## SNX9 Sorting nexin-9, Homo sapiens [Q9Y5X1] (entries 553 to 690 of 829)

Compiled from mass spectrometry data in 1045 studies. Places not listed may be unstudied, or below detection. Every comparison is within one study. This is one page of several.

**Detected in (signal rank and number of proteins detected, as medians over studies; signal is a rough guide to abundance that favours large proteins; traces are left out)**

* SW1990 cells  no. 3600 of 7000 (1 study)
* CD4+CCR6+ T cells  no. 3000 of 5000 (1 study)
* Huh7 xenograft tumor (Homo sapiens with Mus musculus)  no. 2800 of 4400 (1 study)
* skull  no. 2800 of 4200 (2 studies, 2100 to 3500)
* MCF7 and T47D cells  no. 3700 of 7400 (1 study)
* SK-MEL-147 cells  no. 3800 of 8000 (1 study)
* neutrophils  no. 3100 of 5000 (1 study)
* SET-2 cells  no. 3300 of 5900 (1 study)
* high-grade glioma  no. 2900 of 4600 (1 study)
* iPSC-derived cortical neurons  no. 3200 of 5500 (2 studies, 2200 to 4300)
* acute myeloid leukemia cells  no. 2900 of 4300 (1 study)
* A549 cells (Homo sapiens with Influenza A virus)  no. 3700 of 7100 (4 studies, 2600 to 4500)
* SK-N-BE(2)-C cells  no. 3000 of 4700 (1 study)
* BE(2)-C cells  no. 3800 of 7400 (1 study)
* Huh7 cells (Homo sapiens with MERS coronavirus)  no. 3700 of 6900 (1 study)
* pancreatic stellate cells  no. 2900 of 4200 (1 study)
* pelvis  no. 3300 of 5400 (1 study)
* LM2 cells  no. 3800 of 7400 (1 study)
* HBEC3-KT cells  no. 3100 of 4600 (1 study)
* stem cell-derived islets  no. 3100 of 4700 (1 study)
* A2780 cells  no. 3900 of 7600 (2 studies, 3600 to 4300)
* HAP1 cells  no. 3800 of 7100 (9 studies, middle half 3400 to 4300)
* A549-ACE2 cells (Homo sapiens with Severe acute respiratory syndrome-related coronavirus)  no. 3500 of 5700 (1 study)
* H4 cells  no. 3300 of 5100 (1 study)
* NT2-D1 cells  no. 3300 of 4800 (1 study)
* NCI-H292 cells  no. 3700 of 6000 (1 study)
* vertebra  no. 3700 of 5700 (1 study)
* MAST109 cells  no. 4600 of 8700 (1 study)
* VL-17A cells  no. 3800 of 6100 (1 study)
* differentiated neural progenitor cells  no. 3800 of 5900 (1 study)
* NALM-6 cells  no. 4500 of 8100 (1 study)
* EOL-1 cells  no. 3800 of 5900 (1 study)
* RC-K8 cells  no. 4500 of 7800 (1 study)
* OCI-AML5 cells  no. 3900 of 5900 (1 study)
* HEL cells  no. 3800 of 5500 (1 study)
* hESC-derived organoids  no. 4400 of 7200 (1 study)
* choroid plexus organoids  no. 4100 of 6300 (1 study)
* Mast97 cells  no. 4900 of 8700 (1 study)
* mobilized peripheral blood CD34+ cells  no. 4800 of 8300 (1 study)
* Kasumi-1 cells  no. 4100 of 5900 (1 study)
* NB4 cells  no. 4100 of 6000 (1 study)
* CD8+ CAR-T cells  no. 4400 of 6400 (1 study)
* LNCaP AI cells  no. 4600 of 6700 (1 study)
* leukemic stem/progenitor cells  no. 5100 of 7800 (1 study)
* KCNR cells  no. 5400 of 8700 (1 study)
* OPM-2 cells  no. 5400 of 8100 (1 study)

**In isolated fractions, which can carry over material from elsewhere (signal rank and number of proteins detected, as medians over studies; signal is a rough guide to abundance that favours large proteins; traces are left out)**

* fibroblasts, organelles  no. 410 of 6700 (1 study)
* fibroblasts, organelles (Homo sapiens with Murine respirovirus)  no. 450 of 6700 (1 study)
* HIPEC cells, extracellular vesicles  no. 280 of 2200 (1 study)
* RKO cells, culture medium  no. 300 of 2200 (1 study)
* foreskin fibroblasts, cytoplasm  no. 500 of 5900 (1 study)
* engineered vascular tissue, ECM-enriched extract (guanidine)  no. 750 of 7800 (1 study)
* HIPEC cells, extracellular vesicles (Homo sapiens with Human betaherpesvirus 5)  no. 420 of 2300 (1 study)
* seminal plasma, extracellular vesicles  no. 450 of 2200 (1 study)
* LAPC-4 cells, extracellular vesicles  no. 710 of 5600 (1 study)
* HEK293T cells, lysosomes  no. 510 of 2700 (1 study)
* virions (Human betaherpesvirus 5 with Homo sapiens)  no. 520 of 2800 (1 study)
* engineered vascular tissue, soluble extract  no. 900 of 8100 (1 study)
* iPSC-derived cardiac fibroblast matrix, decellularized extracellular matrix  no. 780 of 5700 (1 study)
* metastatic melanoma tissue, extracellular vesicles  no. 810 of 6000 (1 study)
* trophectoderm stem cells, nanovesicles  no. 530 of 2100 (1 study)
* vascular smooth muscle cells, extracellular vesicles  no. 750 of 3900 (1 study)
* SiHa cells, cytoplasm  no. 590 of 2200 (1 study)
* fibroblasts, nucleus  no. 1100 of 6600 (1 study)
* amniotic fluid, extracellular vesicles  no. 860 of 4100 (2 studies, 630 to 1100)
* fibroblasts, cytosol (Homo sapiens with Murine respirovirus)  no. 1100 of 5900 (1 study)
* fibroblasts, nucleus (Homo sapiens with Murine respirovirus)  no. 1100 of 6600 (1 study)
* fibroblasts, cytosol  no. 1100 of 6100 (1 study)
* K562 cells, NP-40-soluble fraction  no. 1100 of 5400 (1 study)
* HCT116 cells, membranes  no. 930 of 3800 (1 study)
* foreskin fibroblasts, nucleus  no. 1100 of 4500 (1 study)
* HEK293T cells, extracellular vesicles  no. 1100 of 4200 (1 study)
* H1299 cells, nuclear inclusions  no. 960 of 3300 (1 study)
* RPE1 cells, chromatin  no. 1100 of 4600 (1 study)
* K562 cells, lysosomes  no. 1000 of 3700 (1 study)
* cerebral cortex, microvessels  no. 1400 of 6100 (1 study)
* IMR-90 cells, insoluble fraction  no. 1600 of 7300 (1 study)
* angular gyrus, sarkosyl-insoluble fraction  no. 1700 of 7500 (1 study)
* brain white matter, myelin  no. 1300 of 4600 (1 study)
* glioblastoma cells, mitochondria-associated membranes  no. 2000 of 7500 (1 study)

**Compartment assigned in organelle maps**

* cytosol, including cytoskeleton  HCC827 cells, NCI-H322 cells, U251 cells
* cytoplasm  MRC-5 cells, fibroblasts
* cytosol  THP-1 cells, iPSC-CMs

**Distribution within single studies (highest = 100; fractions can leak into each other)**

* thyroid cancer cells 100, kidney cancer cell lines 74, endometrium cancer cell lines 67, skin cancer cell lines 66, down to haematopoietic and lymphoid cancer cell lines 20
* BT-549 cells 100, HCC1954 cells 62, HCC1569 cells 46, HCC1187 cells 46, down to HCC1937 cells 36
* SUM149PT cells 100, HCC1143 cells 95, HCC1419 cells 88, BT-20 cells 67, down to T47D cells 35
* BT-549 cells 100, MDA-MB-231 cells 83, HCC1599 cells 67, MDA-MB-468 cells 66, down to HCC1937 cells 50
* foreskin fibroblasts 100, induced pluripotent stem cells 21, embryoid bodies 15
* RKO cells 100, induced pluripotent stem cells 85, HT-29 cells 54
* foreskin fibroblasts 100, embryoid bodies 36, embryonic stem cells 35
* foreskin fibroblasts 100, embryoid bodies 39, embryonic stem cells 35
* UT-7 cells 100, HEL92.1.7 cells 51, SKM-1 cells 51, KG-1 cells 41, down to Mono-Mac-6 cells 6
* SK-MEL-1 cells 100, G-361 cells 50, SH-4 cells 30, RPMI-7951 cells 30, down to A375 cells 22
* TMD5 cells 100, KOPN-8 cells 73, TALL-104 cells 69, Kasumi-10 cells 63, down to CCRF-CEM cells 6
* foreskin fibroblasts 100, 2102Ep cells 2, embryonic stem cells 1
* fibroblastic foci 100, mature scar 62, lung alveoli 40
* HUVEC 100, iPSC-derived endothelial cells 67, induced pluripotent stem cells 12
* fractions of trophectoderm stem cells: nanovesicles 100, extracellular vesicles 57, whole 28
* CAL-33 cells 100, HEK293T cells 76, SK-N-AS cells 38, Jurkat cells 35
* RPE1 cells 100, HCT116 cells 86, HEK293T cells 60, U2OS cells 50
* SNU-387 cells 100, SNU-182 cells 89, HLE cells 75, PLC/PRF/5 cells 65, down to Hep3B cells 16
* K562 cells 100, SK-MEL-2 cells 69, NCI-H2030 cells 56, A431 cells 47, down to SK-MEL-147 cells 24
* AsPC-1 cells 100, HPAC cells 83, PANC-1 cells 70, Panc 10.05 cells 67, down to SW1990 cells 20
* SNU-387 cells 100, SNU-182 cells 90, HLE cells 75, PLC/PRF/5 cells 66, down to PH5CM-LTb1 cells 13
* SK-OV-3 cells 100, CaOV3 cells 91, JHOC-5 cells 65, IGROV1 cells 55, down to A2780 cells 19
* K562 cells 100, MOLM-16 cells 64, NOMO-1 cells 31

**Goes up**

* 6 Gy irradiation (48 h) vs untreated, in PBRM1 knockout cells [human 1BR3-hTERT immortalized fibroblasts]: 2.1× (n=2)
* PeS-9 (4 µM, 48 h) vs DMSO vehicle [human 22Rv1 prostate cancer cells]: 1.7× (n=3)
* osteogenic induction for 14 days vs growth medium (day 0), mock control cells [human ASC/TERT1 adipose-derived mesenchymal stem cells carrying an empty vector]: 1.5× (n=3)
* bone marrow (immature) reticulocytes vs circulating reticulocytes [human bone marrow reticulocytes vs human circulating reticulocytes isolated from peripheral blood]: 2.8× (n=4)
* BT-549 triple-negative breast cancer cells vs non-tumorigenic MCF-10A cells [human BT-549 breast cancer cells vs human MCF-10A breast epithelial cells]: 3.3× (n=9)
* SARS-CoV-2 infection (24 h) vs mock [human Calu-3 cells]: 1.4× (n=3)
* tazemetostat vs DMSO, wild-type HIV-1 infection [human CD4+ T cells infected in vitro with wild-type HIV-1]: 1.6× (n=6)
* differentiated cells vs stem cells [differentiated epithelial cells of human colon organoids grown in vitro vs stem cells of human colon organoids grown in vitro]: 1.8× (n=3)
* p62 knockdown vs control shRNA [cultured human cancer cells carrying mutant p53 R273H]: 1.5× (n=2)
* p53 and p62 double knockdown vs control shRNA [cultured human cancer cells carrying mutant p53 R273H]: 1.5× (n=2)
* FBL knockdown vs scrambled control, 96 h [cultured human cells]: 1.3× (n=3)
* Httex1 72Q-GFP vs GFP alone [urea-soluble insoluble fraction of human HEK293 cells transfected with huntingtin exon 1 constructs]: 2.4× (n=3)
* 14 days on 2D polystyrene vs day 0 [CD34-positive hematopoietic stem cells from mobilized peripheral blood of healthy donors, expanded in vitro]: 1.6× (n=4)
* day 11 vs day 7 of culture [human hematopoietic stem cells cultured ex vivo]: 3.1× (n=4)
* venetoclax-azacitidine resistant subline vs parental [human HL-60 acute myeloid leukemia cells]: 1.9× (n=4)
* miR-940 overexpression vs control pre-miR transfection [human HT-1080 fibrosarcoma cells]: 1.8× (n=4)
* induced hepatocytes vs iPSCs, both control [induced hepatocytes differentiated from human iPSCs in culture vs human induced pluripotent stem cells]: 1.6× (n=5)
* ATG12 knockout vs wild type [day-12 induced neurons derived from human H9 embryonic stem cells]: 1.4× (n=3)
* day 7 of neuronal induction vs undifferentiated iPSCs [human iPSC-derived cells carrying doxycycline-inducible NGN2, cultured feeder-free]: 1.6× (n=3)
* iPSC-derived endothelial cells (day 21) vs undifferentiated iPSCs [human iPSC-derived endothelial cells vs human induced pluripotent stem cells]: 5.7× (n=3)
* day 17 of differentiation vs day 0 [human induced pluripotent stem cells differentiated into keratinocytes in culture]: 2.2× (n=5)
* day 3 of neuronal differentiation vs undifferentiated iPSCs [human KOLF2.1J iPSCs differentiated into neurons in culture]: 2× (n=5)
* day 7 of neuronal differentiation vs undifferentiated iPSCs [human KOLF2.1J iPSCs differentiated into neurons in culture]: 1.6× (n=5)
* day 1 vs day 0 of doxycycline-induced NGN3 differentiation [human NGN3-inducible iPSC-derived neurons (NGN3m line) differentiated in culture]: 1.5× (n=3)
* day 3 vs day 0 of doxycycline-induced NGN3 differentiation [human NGN3-inducible iPSC-derived neurons (NGN3m line) differentiated in culture]: 2.2× (n=3)
* day 5 vs day 0 of doxycycline-induced NGN3 differentiation [human NGN3-inducible iPSC-derived neurons (NGN3m line) differentiated in culture]: 2× (n=3)
* day 21 of differentiation vs day 0 iPSCs [human Ff-I01 iPSCs differentiated into hepatocyte-like cells in 2D culture]: 1.3× (n=3)
* basal-out suspension culture vs Matrigel culture, both in differentiation medium for 6 days [human jejunal enteroids derived from adult stem cells]: 1.9× (n=4)
* apical-out suspension culture vs Matrigel culture, both in differentiation medium for 6 days [human jejunal enteroids derived from adult stem cells]: 2.7× (n=4)
* TGF-β1 (10 days) vs untreated [human MCF10A cells]: 1.3× (n=2)
* FGF2 (24 h) vs control [human MCF-7 breast cancer cells]: 1.5× (n=3)
* FGF4 (24 h) vs control [human MCF-7 breast cancer cells]: 1.5× (n=3)